**Tc00.1047053508441.20 – phosphoenolpyruvate carboxykinase (ATP) in Trypanosoma cruzi [Q4DB81]**

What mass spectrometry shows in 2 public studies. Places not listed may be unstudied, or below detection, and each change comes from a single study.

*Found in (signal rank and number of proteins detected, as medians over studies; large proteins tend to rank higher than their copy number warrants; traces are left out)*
• cultured cells (Trypanosoma cruzi with Rattus norvegicus) | #19 of 3100 (1 study)
• cultured cells | #19 of 2600 (2 studies)
• cultured cells | #130 of 1900 (1 study)